**Nadsyn1, Glutamine-dependent NAD(+) synthetase in Mus musculus**

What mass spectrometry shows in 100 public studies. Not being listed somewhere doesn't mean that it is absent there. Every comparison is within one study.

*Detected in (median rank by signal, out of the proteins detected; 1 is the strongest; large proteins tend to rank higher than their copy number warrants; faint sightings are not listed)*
- subcutaneous adipose tissue — rank 1300 of 8700 (1 study)
- visceral adipose tissue — rank 1400 of 8700 (1 study)
- brown adipose tissue — rank 1900 of 6300 (2 studies, 990 to 2900)
- femur — rank 2200 of 6200 (1 study)
- calvaria — rank 1900 of 4600 (1 study)
- small intestine — rank 2300 of 6000 (2 studies, 1500 to 3100)
- Paneth cells (Mus musculus with Salmonella enterica) — rank 2200 of 4600 (1 study)
- Paneth cells — rank 2400 of 4600 (1 study)
- jejunum — rank 3100 of 7600 (2 studies, 2800 to 3400)
- liver — rank 2600 of 5500 (57 studies, middle half 2100 to 3000)
- pelvis — rank 2800 of 6100 (1 study)
- large intestine — rank 3400 of 7300 (1 study)
- ileum — rank 3100 of 6100 (1 study)
- intestine — rank 3600 of 7600 (3 studies, 2800 to 4100)
- kidney tubules — rank 3300 of 6100 (2 studies, 3100 to 3400)
- naive CD4+ T cells — rank 2600 of 3800 (1 study)
- kidney — rank 3200 of 5900 (15 studies, middle half 2800 to 3700)
- hepatocytes — rank 3900 of 7700 (2 studies, 2700 to 5100)
- nucleus pulposus — rank 2900 of 4300 (1 study)
- proximal colon — rank 3500 of 5900 (1 study)
- glomeruli — rank 4500 of 9700 (1 study)
- forearm bone — rank 3700 of 6400 (1 study)
- colon epithelial cells — rank 4000 of 7300 (2 studies, 3900 to 4100)
- distal colon — rank 3700 of 6000 (1 study)
- brain — rank 3800 of 6000 (3 studies, 1400 to 6800)
- colon — rank 5300 of 9400 (2 studies, 5100 to 5500)
- stomach — rank 4800 of 7700 (3 studies, 4400 to 5600)
- retina — rank 4700 of 7300 (1 study)
- B cells — rank 4700 of 6800 (2 studies, 4200 to 5100)
- lung — rank 6400 of 9700 (1 study)

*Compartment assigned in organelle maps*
- cytoplasm — liver

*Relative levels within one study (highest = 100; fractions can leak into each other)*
- liver 100, kidney 75, brain 31
- liver 100, kidney 71, brain 23
- small intestine 100, kidney 63, liver 54, large intestine 42, down to brain 11

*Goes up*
- Myc knockout vs control [splenic follicular B cells from mice, sorted and activated in culture with anti-IgM and IL-4 for 24 h]: 1.5-fold (n=3)
- 24 h starvation vs untreated [cultured Kras-driven mouse cancer cells (PMXS vector control line)]: 1.5-fold (n=3)
- spared nerve injury vs sham, 10 days after surgery [L3-5 dorsal root ganglia of 12-week-old male mice]: 1.5-fold (n=6)
- differentiated enterocyte-like state (Wnt inhibition with IWP-2) vs crypt-like state (Wnt stimulation with CHIR99021) [mini-gut organoids grown from mouse Lgr5+ intestinal stem cells in Matrigel]: 2.1-fold (n=3)
- differentiated (Wnt inhibition, IWP-2) vs crypt-like (Wnt stimulation, CHIR99021) [mini-gut organoids grown in Matrigel from mouse Lgr5+ intestinal stem cells]: 2.1-fold (n=3)
- 4 weeks vs 1 week of age [kidney of C57BL/6J mice]: 2.1-fold (n=10)
- lanifibranor (30 mg/kg, 21 days) vs vehicle [liver of female Lal-/- (lysosomal acid lipase-deficient) mice]: 1.8-fold (n=4)
- hepatocyte Atg7 knockout with p62 S351A vs control [cytoplasmic fraction of livers from 3-month-old C57BL/6 mice]: 1.5-fold
- hepatocyte-specific Atg7 knockout vs control [cytoplasmic fraction of livers from 3-month-old C57BL/6 mice]: 1.5-fold
- Ndufs4 knockout vs non-targeting control [allograft tumors of mouse melanoma cells grown in C57BL/6 mice]: 1.3-fold (n=4)
- Tmed6 knockdown vs control [mouse MIN6 pancreatic beta-cells]: 1.5-fold (n=4)
- cold (5 °C) vs thermoneutral (30 °C), 3 weeks [subcutaneous white adipose tissue of male C57BL/6J mice]: 1.5-fold (n=5)

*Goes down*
- LPS + IL-4 stimulation vs naive [primary B cells from mouse lymph nodes, activated in culture]: 2.6-fold (n=3)
- activated vs naive [primary B cells from mouse lymph nodes]: 1.6-fold (n=3)
- LPS and IL-4 (24 h) vs naive [CD19+ B cells sorted from lymph nodes of adult C57BL/6 mice]: 2.2-fold (n=3)
- anti-CD40 + IL-4 (40 h) vs naive [B cells purified from lymph nodes of adult C57BL/6 mice]: 2.6-fold (n=3)
- anti-IgM + anti-CD40 (40 h) vs naive [B cells purified from lymph nodes of adult C57BL/6 mice]: 2.4-fold (n=3)
- anti-IgM + anti-CD40 + IL-4 (40 h) vs naive [B cells purified from lymph nodes of adult C57BL/6 mice]: 2.2-fold (n=3)
- anti-IgM + IL-4 (40 h) vs naive [B cells purified from lymph nodes of adult C57BL/6 mice]: 2.1-fold (n=3)
- CD3/CD28 activation for 48 h vs non-stimulated, empty vector [primary CD4+ T cells from mice transduced with an empty vector]: 1.6-fold (n=4)
- CD3/CD28 stimulation for 48 h vs not stimulated, Foxk1 knockout [CD8+ T cells from wild-type mice]: 1.6-fold (n=4)
- wild-type C. rodentium-attached cells (6 dpi) vs uninfected [EpCAM+ colonic epithelial cells sorted from distal colon of C57BL/6 mice]: 2.7-fold (n=3)
- CRM12 C. rodentium-attached cells (6 dpi) vs uninfected [EpCAM+ colonic epithelial cells sorted from distal colon of C57BL/6 mice]: 2.9-fold (n=3)
- wild-type Citrobacter rodentium infection vs uninfected [intestinal epithelial cells isolated from the colon of mice]: 1.7-fold (n=2)
- unilateral ureteral obstruction vs sham operation [kidney of adult mice]: quantified only in Sham (n=5)
- SEKI melanoma xenograft cachexia vs tumour-free controls, females [liver of BALB/c nude mice]: 1.3-fold (n=2)
- 8F mini-oocytes (day 21) vs in vivo fully grown oocytes [oocyte-like cells (mini-oocytes) induced in culture from mouse embryonic stem cells vs fully grown oocytes collected from ovaries of mice]: 2-fold (n=3)
- hypoxia vs normoxia, wild type [murine T cells]: 2-fold (n=4)

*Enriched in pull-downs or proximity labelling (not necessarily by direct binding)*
- CLOCK pull-down vs IgG control, ZT4 [chromatin immunoprecipitates from formaldehyde-crosslinked kidney of C57BL/6N mice]: quantified only in CLOCK ZT4 (n=4)
- CLOCK pull-down vs IgG control, ZT7 [chromatin immunoprecipitates from formaldehyde-crosslinked liver of C57BL/6N mice]: quantified only in CLOCK ZT7 (n=4)

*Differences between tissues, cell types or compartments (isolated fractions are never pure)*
- kidney vs brain [Mus musculus]: 2.4-fold higher (n=2)
- kidney vs brain [Mus musculus]: 3.1-fold higher (n=2)
- liver vs brain [Mus musculus]: 3.2-fold higher (n=2)
- liver vs brain [Mus musculus]: 4.4-fold higher (n=2)